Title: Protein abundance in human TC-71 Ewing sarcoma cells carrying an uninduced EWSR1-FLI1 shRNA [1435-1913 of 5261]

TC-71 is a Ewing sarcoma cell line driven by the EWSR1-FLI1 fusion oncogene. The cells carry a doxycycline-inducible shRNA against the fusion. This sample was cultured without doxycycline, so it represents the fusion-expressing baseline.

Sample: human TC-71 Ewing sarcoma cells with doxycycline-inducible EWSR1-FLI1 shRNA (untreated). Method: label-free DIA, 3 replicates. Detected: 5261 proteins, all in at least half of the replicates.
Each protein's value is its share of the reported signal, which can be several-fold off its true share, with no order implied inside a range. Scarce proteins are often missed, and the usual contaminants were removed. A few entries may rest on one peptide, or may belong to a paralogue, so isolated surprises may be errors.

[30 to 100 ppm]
Gene,Name
AAAS,Aladin
AASDHPPT,L-aminoadipate-semialdehyde dehydrogenase-phosphopantetheinyl transferase
ABCB11,Bile salt export pump
ABCB6,ATP-binding cassette sub-family B member 6
ABCD3,ATP-binding cassette sub-family D member 3
ACACA,Acetyl-CoA carboxylase 1
ACAD9,"Complex I assembly factor ACAD9, mitochondrial"
ACP1,Low molecular weight phosphotyrosine protein phosphatase
ADD1,Alpha-adducin
ADD3,Gamma-adducin
ADK,Adenosine kinase
ADRM1,Proteasomal ubiquitin receptor ADRM1
AFDN,Afadin
AGK,"Acylglycerol kinase, mitochondrial"
AHCTF1,Protein ELYS
ANAPC1,Anaphase-promoting complex subunit 1
ANAPC7,Anaphase-promoting complex subunit 7
ANK2,Ankyrin-2
ANKHD1,Ankyrin repeat and KH domain-containing protein 1
ANKRA2,Ankyrin repeat family A protein 2
ANKRD28,Serine/threonine-protein phosphatase 6 regulatory ankyrin repeat subunit A
AP3D1,AP-3 complex subunit delta-1
APP,Amyloid-beta precursor protein
ARF5,ADP-ribosylation factor 5
ARFGAP2,ADP-ribosylation factor GTPase-activating protein 2
ARHGEF12,Rho guanine nucleotide exchange factor 12
ARHGEF2,Rho guanine nucleotide exchange factor 2
ARMT1,Damage-control phosphatase ARMT1
ARPC5,Actin-related protein 2/3 complex subunit 5
ARRB1,Beta-arrestin-1
ASH2L,Set1/Ash2 histone methyltransferase complex subunit ASH2
ATP13A1,Endoplasmic reticulum transmembrane helix translocase
ATP2B4,Plasma membrane calcium-transporting ATPase 4
BAG5,BAG family molecular chaperone regulator 5
BARD1,BRCA1-associated RING domain protein 1
BAX,Apoptosis regulator BAX
BAZ1A,Bromodomain adjacent to zinc finger domain protein 1A
BCAS3,BCAS3 microtubule associated cell migration factor
C3,Complement C3
CA1,Carbonic anhydrase 1
CAPG,Macrophage-capping protein
CAPN2,Calpain-2 catalytic subunit
CBFB,Core-binding factor subunit beta
CBX1,Chromobox protein homolog 1
CCNY,Cyclin-Y
CD63,CD63 antigen
CDC27,Cell division cycle protein 27 homolog
CDC40,Pre-mRNA-processing factor 17
CDC73,Parafibromin
CDK2,Cyclin-dependent kinase 2
CDK5RAP3,CDK5 regulatory subunit-associated protein 3
CEP250,Centrosome-associated protein CEP250
CES4A,Carboxylesterase 4A
CHAMP1,Chromosome alignment-maintaining phosphoprotein 1
CHMP4A,Charged multivesicular body protein 4a
CHMP4B,Charged multivesicular body protein 4b
CLASP2,CLIP-associating protein 2
CLPB,Mitochondrial disaggregase
CLPP,"ATP-dependent Clp protease proteolytic subunit, mitochondrial"
CLPTM1,Putative lipid scramblase CLPTM1
CMPK1,UMP-CMP kinase
CNN2,Calponin-2
COASY,Bifunctional coenzyme A synthase
COLGALT1,Procollagen galactosyltransferase 1
COPG2,Coatomer subunit gamma-2
COPS5,COP9 signalosome complex subunit 5
COPS8,COP9 signalosome complex subunit 8
CORO1C,Coronin-1C
COX6C,Cytochrome c oxidase subunit 6C
CRKL,Crk-like protein
CRNKL1,Crooked neck-like protein 1
CRTAP,Cartilage-associated protein
CRYBG3,Very large A-kinase anchor protein
CRYZ,Quinone oxidoreductase
CSNK2A2,Casein kinase II subunit alpha'
CSTF1,Cleavage stimulation factor subunit 1
CTNNB1,Catenin beta-1
CTNNBL1,Beta-catenin-like protein 1
CTR9,RNA polymerase-associated protein CTR9 homolog
CTTN,Src substrate cortactin
CUL1,Cullin-1
CUL3,Cullin-3
CUL4B,Cullin-4B
CUTA,Protein CutA
CWC27,Spliceosome-associated protein CWC27 homolog
CYRIA,CYFIP-related Rac1 interactor A
DAD1,Dolichyl-diphosphooligosaccharide--protein glycosyltransferase subunit DAD1
DAZAP1,DAZ-associated protein 1
DCPS,m7GpppX diphosphatase
DCTPP1,dCTP pyrophosphatase 1
DDI2,Protein DDI1 homolog 2
DDRGK1,DDRGK domain-containing protein 1
DDX19A,ATP-dependent RNA helicase DDX19A
DDX50,ATP-dependent RNA helicase DDX50
DDX54,ATP-dependent RNA helicase DDX54
DDX56,Probable ATP-dependent RNA helicase DDX56
DHCR7,7-dehydrocholesterol reductase
DHX29,ATP-dependent RNA helicase DHX29
DHX34,Probable ATP-dependent RNA helicase DHX34
DHX37,Probable ATP-dependent RNA helicase DHX37
DIDO1,Death-inducer obliterator 1
DIP2B,Disco-interacting protein 2 homolog B
DMD,Dystrophin
DNAAF5,Dynein axonemal assembly factor 5
DNAJA3,"DnaJ homolog subfamily A member 3, mitochondrial"
DNAJC10,DnaJ homolog subfamily C member 10
DNAJC11,DnaJ homolog subfamily C member 11
DNAJC7,DnaJ homolog subfamily C member 7
DNM2,Dynamin-2
DOCK10,Dedicator of cytokinesis protein 10
DTYMK,Thymidylate kinase
EARS2,"Nondiscriminating glutamyl-tRNA synthetase EARS2, mitochondrial"
ECHDC1,Ethylmalonyl-CoA decarboxylase
EEF1E1,Eukaryotic translation elongation factor 1 epsilon-1
EHD1,EH domain-containing protein 1
ELAC2,Zinc phosphodiesterase ELAC protein 2
ELOC,Elongin-C
EMSY,BRCA2-interacting transcriptional repressor EMSY
ENOPH1,Enolase-phosphatase E1
ENTPD3,Ectonucleoside triphosphate diphosphohydrolase 3
ERLIN2,Erlin-2
ERO1A,ERO1-like protein alpha
ERP44,Endoplasmic reticulum resident protein 44
ESF1,ESF1 homolog
EXOSC2,Exosome complex component RRP4
EXOSC7,Exosome complex component RRP42
EXOSC8,Exosome complex component RRP43
FABP5,Fatty acid-binding protein 5
FAF1,FAS-associated factor 1
FAF2,FAS-associated factor 2
FBXO22,F-box only protein 22
FERMT2,Fermitin family homolog 2
FKBP5,Peptidyl-prolyl cis-trans isomerase FKBP5
FKBP8,Peptidyl-prolyl cis-trans isomerase FKBP8
FN3KRP,Ketosamine-3-kinase
FOCAD,Focadhesin
FOXK2,Forkhead box protein K2
FXR2,RNA-binding protein FXR2
GAR1,H/ACA ribonucleoprotein complex subunit 1
GATAD2A,Transcriptional repressor p66-alpha
GATD3,"Glutamine amidotransferase-like class 1 domain-containing protein 3, mitochondrial"
GBP2,Guanylate-binding protein 2
GEMIN4,Gem-associated protein 4
GGCT,Gamma-glutamylcyclotransferase
GID4,Glucose-induced degradation protein 4 homolog
GIGYF2,GRB10-interacting GYF protein 2
GIMAP4,GTPase IMAP family member 4
GMPPB,Mannose-1-phosphate guanylyltransferase catalytic subunit beta
GMPR2,GMP reductase 2
GNAI3,Guanine nucleotide-binding protein G(i) subunit alpha-3
GNL2,Nucleolar GTP-binding protein 2
GOLGA4,Golgin subfamily A member 4
GORASP2,Golgi reassembly-stacking protein 2
GOSR2,Golgi SNAP receptor complex member 2
GPSM1,G-protein-signaling modulator 1
GSTM3,Glutathione S-transferase Mu 3
GTF2B,Transcription initiation factor IIB
GTF2H1,General transcription factor IIH subunit 1
GTF3C1,General transcription factor 3C polypeptide 1
GTF3C5,General transcription factor 3C polypeptide 5
H1-0,Histone H1.0
H2AC21,Histone H2A type 2-B
HBS1L,HBS1-like protein
HCCS,Holocytochrome c-type synthase
HDGFL2,Hepatoma-derived growth factor-related protein 2
HEATR5B,HEAT repeat-containing protein 5B
HECTD1,E3 ubiquitin-protein ligase HECTD1
HELZ,Probable helicase with zinc finger domain
HIBCH,"3-hydroxyisobutyryl-CoA hydrolase, mitochondrial"
HK1,Hexokinase-1
HMCN1,Hemicentin-1
HMGN5,High mobility group nucleosome-binding domain-containing protein 5
HMOX2,Heme oxygenase 2
HNRNPLL,Heterogeneous nuclear ribonucleoprotein L-like
HSDL2,Hydroxysteroid dehydrogenase-like protein 2
HSPA2,Heat shock-related 70 kDa protein 2
HSPBP1,Hsp70-binding protein 1
HSPE1,"10 kDa heat shock protein, mitochondrial"
HTT,Huntingtin
IK,Protein Red
IMPA1,Inositol monophosphatase 1
IMPDH1,Inosine-5'-monophosphate dehydrogenase 1
IQGAP2,Ras GTPase-activating-like protein IQGAP2
ITPA,Inosine triphosphate pyrophosphatase
IVD,"Isovaleryl-CoA dehydrogenase, mitochondrial"
KAT7,Histone acetyltransferase KAT7
KIF11,Kinesin-like protein KIF11
KIF23,Kinesin-like protein KIF23
KIF2A,Kinesin-like protein KIF2A
KIF2C,Kinesin-like protein KIF2C
KIF4A,Chromosome-associated kinesin KIF4A
KLHL7,Kelch-like protein 7
KMT2A,Histone-lysine N-methyltransferase 2A
KPNA1,Importin subunit alpha-5
KPNA6,Importin subunit alpha-7
L1RE1,LINE-1 retrotransposable element ORF1 protein
LAMB1,Laminin subunit beta-1
LARP4,La-related protein 4
LIMA1,LIM domain and actin-binding protein 1
LRRFIP1,Leucine-rich repeat flightless-interacting protein 1
LTV1,Protein LTV1 homolog
LUC7L,Putative RNA-binding protein Luc7-like 1
LYPLA1,Acyl-protein thioesterase 1
MAD2L1,Mitotic spindle assembly checkpoint protein MAD2A
MAN2A1,Alpha-mannosidase 2
MAVS,Mitochondrial antiviral-signaling protein
MCMBP,Mini-chromosome maintenance complex-binding protein
ME1,NADP-dependent malic enzyme
MEPCE,7SK snRNA methylphosphate capping enzyme
MESD,LRP chaperone MESD
METAP1,Methionine aminopeptidase 1
METTL13,eEF1A lysine and N-terminal methyltransferase
MFGE8,Lactadherin
MGAT2,"Alpha-1,6-mannosyl-glycoprotein 2-beta-N-acetylglucosaminyltransferase"
MIA3,Transport and Golgi organization protein 1 homolog
MICALL1,MICAL-like protein 1
MLEC,Malectin
MMUT,"Methylmalonyl-CoA mutase, mitochondrial"
MOGS,Mannosyl-oligosaccharide glucosidase
MPI,Mannose-6-phosphate isomerase
MRC2,C-type mannose receptor 2
MRPL1,Large ribosomal subunit protein uL1m
MRPL11,Large ribosomal subunit protein uL11m
MRPL19,Large ribosomal subunit protein bL19m
MRPL2,Large ribosomal subunit protein uL2m
MRPL37,Large ribosomal subunit protein mL37
MRPL38,Large ribosomal subunit protein mL38
MRPL4,Large ribosomal subunit protein uL4m
MRPS16,Small ribosomal subunit protein bS16m
MRPS22,Small ribosomal subunit protein mS22
MRPS27,Small ribosomal subunit protein mS27
MRPS35,Small ribosomal subunit protein mS35
MRPS5,Small ribosomal subunit protein uS5m
MRPS7,Small ribosomal subunit protein uS7m
MTOR,Serine/threonine-protein kinase mTOR
MYH14,Myosin-14
NAA10,N-alpha-acetyltransferase 10
NAA25,"N-alpha-acetyltransferase 25, NatB auxiliary subunit"
NANS,N-acetylneuraminate-9-phosphate synthase
NAPRT,Nicotinate phosphoribosyltransferase
NCAPD3,Condensin-2 complex subunit D3
NCAPH,Condensin complex subunit 2
NCLN,BOS complex subunit NCLN
NCOA5,Nuclear receptor coactivator 5
NDUFA13,NADH dehydrogenase [ubiquinone] 1 alpha subcomplex subunit 13
NDUFA4,Cytochrome c oxidase subunit NDUFA4
NDUFB10,NADH dehydrogenase [ubiquinone] 1 beta subcomplex subunit 10
NDUFB4,NADH dehydrogenase [ubiquinone] 1 beta subcomplex subunit 4
NDUFB5,"NADH dehydrogenase [ubiquinone] 1 beta subcomplex subunit 5, mitochondrial"
NDUFB9,NADH dehydrogenase [ubiquinone] 1 beta subcomplex subunit 9
NELFB,Negative elongation factor B
NIBAN2,Protein Niban 2
NID2,Nidogen-2
NIPSNAP1,Protein NipSnap homolog 1
NIPSNAP2,Protein NipSnap homolog 2
NMD3,60S ribosomal export protein NMD3
NOA1,Nitric oxide-associated protein 1
NOB1,RNA-binding protein NOB1
NOC3L,Nucleolar complex protein 3 homolog
NOC4L,Nucleolar complex protein 4 homolog
NOL9,Polynucleotide 5'-hydroxyl-kinase NOL9
NOSIP,Nitric oxide synthase-interacting protein
NRBP1,Nuclear receptor-binding protein
NSA2,Ribosome biogenesis protein NSA2 homolog
NT5DC1,5'-nucleotidase domain-containing protein 1
NTMT1,N-terminal Xaa-Pro-Lys N-methyltransferase 1
NUDT12,NAD-capped RNA hydrolase NUDT12
NUP153,Nuclear pore complex protein Nup153
NUP188,Nucleoporin NUP188
NUP35,Nucleoporin NUP35
NUP43,Nucleoporin Nup43
NUP54,Nucleoporin p54
NUP58,Nucleoporin p58/p45
NUP85,Nuclear pore complex protein Nup85
ORC3,Origin recognition complex subunit 3
PAF1,RNA polymerase II-associated factor 1 homolog
PALLD,Palladin
PARP9,Protein mono-ADP-ribosyltransferase PARP9
PBX2,Pre-B-cell leukemia transcription factor 2
PCBD2,Pterin-4-alpha-carbinolamine dehydratase 2
PCBP3,Poly(rC)-binding protein 3
PCCA,"Propionyl-CoA carboxylase alpha chain, mitochondrial"
PCMT1,Protein-L-isoaspartate(D-aspartate) O-methyltransferase
PCYOX1,Prenylcysteine oxidase 1
PCYT1A,Choline-phosphate cytidylyltransferase A
PDLIM5,PDZ and LIM domain protein 5
PDXK,Pyridoxal kinase
PEPD,Xaa-Pro dipeptidase
PFDN4,Prefoldin subunit 4
PGK2,Phosphoglycerate kinase 2
PGM3,Phosphoacetylglucosamine mutase
PHF6,PHD finger protein 6
PHIP,PH-interacting protein
PIK3C3,Phosphatidylinositol 3-kinase catalytic subunit type 3
PIN4,Peptidyl-prolyl cis-trans isomerase NIMA-interacting 4
PKP4,Plakophilin-4
PLCB3,"1-phosphatidylinositol 4,5-bisphosphate phosphodiesterase beta-3"
PLCG1,"1-phosphatidylinositol 4,5-bisphosphate phosphodiesterase gamma-1"
PLPBP,Pyridoxal phosphate homeostasis protein
PNO1,RNA-binding protein PNO1
POFUT1,GDP-fucose protein O-fucosyltransferase 1
POGZ,Pogo transposable element with ZNF domain
POLA1,DNA polymerase alpha catalytic subunit
POLDIP2,Polymerase delta-interacting protein 2
POLDIP3,Polymerase delta-interacting protein 3
POLR1C,DNA-directed RNA polymerases I and III subunit RPAC1
POLR1G,DNA-directed RNA polymerase I subunit RPA34
POLR2E,"DNA-directed RNA polymerases I, II, and III subunit RPABC1"
POLR2H,"DNA-directed RNA polymerases I, II, and III subunit RPABC3"
PPIL1,Peptidyl-prolyl cis-trans isomerase-like 1
PPP1CA,Serine/threonine-protein phosphatase PP1-alpha catalytic subunit
PPP1R12A,Protein phosphatase 1 regulatory subunit 12A
PPP1R7,Protein phosphatase 1 regulatory subunit 7
PPP1R8,Nuclear inhibitor of protein phosphatase 1
PPP4C,Serine/threonine-protein phosphatase 4 catalytic subunit
PPP4R1,Serine/threonine-protein phosphatase 4 regulatory subunit 1
PPP4R2,Serine/threonine-protein phosphatase 4 regulatory subunit 2
PPP6R1,Serine/threonine-protein phosphatase 6 regulatory subunit 1
PPP6R3,Serine/threonine-protein phosphatase 6 regulatory subunit 3
PPRC1,Peroxisome proliferator-activated receptor gamma coactivator-related protein 1
PPT1,Palmitoyl-protein thioesterase 1
PRDX5,"Peroxiredoxin-5, mitochondrial"
PRKAR1A,cAMP-dependent protein kinase type I-alpha regulatory subunit
PRRC2A,Protein PRRC2A
PSMD10,26S proteasome non-ATPase regulatory subunit 10
PTK7,Inactive tyrosine-protein kinase 7
PTMS,Parathymosin
PTPN23,Tyrosine-protein phosphatase non-receptor type 23
PTRH2,"Peptidyl-tRNA hydrolase 2, mitochondrial"
PUS1,Pseudouridylate synthase 1 homolog
PUS7,Pseudouridylate synthase 7 homolog
PWP2,Periodic tryptophan protein 2 homolog
QNG1,Queuosine 5'-phosphate N-glycosylase/hydrolase
QRICH1,Transcriptional regulator QRICH1
RAB18,Ras-related protein Rab-18
RAB21,Ras-related protein Rab-21
RAB3GAP1,Rab3 GTPase-activating protein catalytic subunit
RAB3GAP2,Rab3 GTPase-activating protein non-catalytic subunit
RAB5C,Ras-related protein Rab-5C
RAB6A,Ras-related protein Rab-6A
RAD23A,UV excision repair protein RAD23 homolog A
RAD23B,UV excision repair protein RAD23 homolog B
RAE1,mRNA export factor RAE1
RB1,Retinoblastoma-associated protein
RBM10,RNA-binding protein 10
RBM12B,RNA-binding protein 12B
RBM15,RNA-binding protein 15
RBM3,RNA-binding protein 3
RBM34,RNA-binding protein 34
RBMX,"RNA-binding motif protein, X chromosome"
RCN2,Reticulocalbin-2
RELA,Transcription factor p65
RFC3,Replication factor C subunit 3
RFC4,Replication factor C subunit 4
RFC5,Replication factor C subunit 5
RHOB,Rho-related GTP-binding protein RhoB
RNASEH2B,Ribonuclease H2 subunit B
RNF40,E3 ubiquitin-protein ligase BRE1B
RPA2,Replication protein A 32 kDa subunit
RPRD1B,Regulation of nuclear pre-mRNA domain-containing protein 1B
RPS26,Small ribosomal subunit protein eS26
S100A11,Protein S100-A11
SACM1L,Phosphatidylinositol-3-phosphatase SAC1
SAP18,Histone deacetylase complex subunit SAP18
SBDS,Ribosome maturation protein SBDS
SCYL1,N-terminal kinase-like protein
SCYL2,SCY1-like protein 2
SDAD1,Protein SDA1 homolog
SDHB,"Succinate dehydrogenase [ubiquinone] iron-sulfur subunit, mitochondrial"
SEC16A,Protein transport protein Sec16A
SEC61A1,Protein transport protein Sec61 subunit alpha isoform 1
SEC61G,Protein transport protein Sec61 subunit gamma
SEH1L,Nucleoporin SEH1
SELENBP1,Methanethiol oxidase
SEPHS1,"Selenide, water dikinase 1"
SETD2,Histone-lysine N-methyltransferase SETD2
SF3A2,Splicing factor 3A subunit 2
SF3B4,Splicing factor 3B subunit 4
SF3B6,Splicing factor 3B subunit 6
SGTA,Small glutamine-rich tetratricopeptide repeat-containing protein alpha
SH3GL1,Endophilin-A2
SHROOM3,Protein Shroom3
SKIC2,Superkiller complex protein 2
SKIC3,Superkiller complex protein 3
SKIC8,Superkiller complex protein 8
SLC16A1,Monocarboxylate transporter 1
SLC25A11,Mitochondrial 2-oxoglutarate/malate carrier protein
SLC25A13,"Electrogenic aspartate/glutamate antiporter SLC25A13, mitochondrial"
SLC25A22,Mitochondrial glutamate carrier 1
SLC25A24,Mitochondrial adenyl nucleotide antiporter SLC25A24
SNRPB2,U2 small nuclear ribonucleoprotein B''
SNRPF,Small nuclear ribonucleoprotein F
SNX5,Sorting nexin-5
SPTBN2,"Spectrin beta chain, non-erythrocytic 2"
SPTBN5,"Spectrin beta chain, non-erythrocytic 5"
SQLE,Squalene monooxygenase
SRA1,Steroid receptor RNA activator 1
SRPRA,Signal recognition particle receptor subunit alpha
SRSF4,Serine/arginine-rich splicing factor 4
SRSF5,Serine/arginine-rich splicing factor 5
SSR3,Translocon-associated protein subunit gamma
STAG2,Cohesin subunit SA-2
STK26,Serine/threonine-protein kinase 26
STK4,Serine/threonine-protein kinase 4
STRN,Striatin
STT3B,Dolichyl-diphosphooligosaccharide--protein glycosyltransferase subunit STT3B
STX11,Syntaxin-11
STXBP1,Syntaxin-binding protein 1
SUGP2,SURP and G-patch domain-containing protein 2
SYPL1,Synaptophysin-like protein 1
TAF1,Transcription initiation factor TFIID subunit 1
TAF15,TATA-binding protein-associated factor 2N
TARS2,"Threonine--tRNA ligase, mitochondrial"
TBC1D15,TBC1 domain family member 15
TBCB,Tubulin-folding cofactor B
TBL2,Transducin beta-like protein 2
TBXAS1,Thromboxane-A synthase
TECR,Very-long-chain enoyl-CoA reductase
TFAM,"Transcription factor A, mitochondrial"
THOC1,THO complex subunit 1
THUMPD1,THUMP domain-containing protein 1
TIPARP,Protein mono-ADP-ribosyltransferase TIPARP
TIPRL,TIP41-like protein
TJP2,Tight junction protein 2
TK1,"Thymidine kinase, cytosolic"
TM9SF3,Transmembrane 9 superfamily member 3
TMED2,Transmembrane emp24 domain-containing protein 2
TMED5,Transmembrane emp24 domain-containing protein 5
TMEM109,Voltage-gated monoatomic cation channel TMEM109
TMX2,Thioredoxin-related transmembrane protein 2
TNRC6A,Trinucleotide repeat-containing gene 6A protein
TNRC6B,Trinucleotide repeat-containing gene 6B protein
TOMM20,Mitochondrial import receptor subunit TOM20 homolog
TOR1AIP1,Torsin-1A-interacting protein 1
TRA2A,Transformer-2 protein homolog alpha
TRIM25,E3 ubiquitin/ISG15 ligase TRIM25
TRIP11,Thyroid receptor-interacting protein 11
TRIP13,Pachytene checkpoint protein 2 homolog
TRIP6,Thyroid receptor-interacting protein 6
TRMT1,tRNA (guanine(26)-N(2))-dimethyltransferase
TRNT1,"CCA tRNA nucleotidyltransferase 1, mitochondrial"
TSNAX,Translin-associated protein X
TXNDC5,Thioredoxin domain-containing protein 5
UACA,Uveal autoantigen with coiled-coil domains and ankyrin repeats
UBA6,Ubiquitin-like modifier-activating enzyme 6
UBE4B,Ubiquitin conjugation factor E4 B
UBR5,E3 ubiquitin-protein ligase UBR5
UBXN4,UBX domain-containing protein 4
UGP2,UTP--glucose-1-phosphate uridylyltransferase
USP10,Ubiquitin carboxyl-terminal hydrolase 10
USP24,Ubiquitin carboxyl-terminal hydrolase 24
UTP14A,U3 small nucleolar RNA-associated protein 14 homolog A
UTP18,U3 small nucleolar RNA-associated protein 18 homolog
VPS13C,Intermembrane lipid transfer protein VPS13C
VPS26A,Vacuolar protein sorting-associated protein 26A
VPS29,Vacuolar protein sorting-associated protein 29
VPS39,Vam6/Vps39-like protein
VTA1,Vacuolar protein sorting-associated protein VTA1 homolog
WASHC5,WASH complex subunit 5
WDHD1,WD repeat and HMG-box DNA-binding protein 1
WDR3,WD repeat-containing protein 3
WDR5,WD repeat-containing protein 5
WDR74,WD repeat-containing protein 74
WHRN,Whirlin
XPNPEP1,Xaa-Pro aminopeptidase 1
XRN1,5'-3' exoribonuclease 1
YARS2,"Tyrosine--tRNA ligase, mitochondrial"
YLPM1,YLP motif-containing protein 1
YRDC,Threonylcarbamoyl-AMP synthase
YTHDF2,YTH domain-containing family protein 2
ZC3H12D,Probable ribonuclease ZC3H12D
ZC3H13,Zinc finger CCCH domain-containing protein 13
ZC3HAV1L,Zinc finger CCCH-type antiviral protein 1-like
ZFYVE16,Zinc finger FYVE domain-containing protein 16
ZMPSTE24,CAAX prenyl protease 1 homolog
ZNF207,BUB3-interacting and GLEBS motif-containing protein ZNF207
ZNF532,Zinc finger protein 532
ZW10,Centromere/kinetochore protein zw10 homolog
ZYX,Zyxin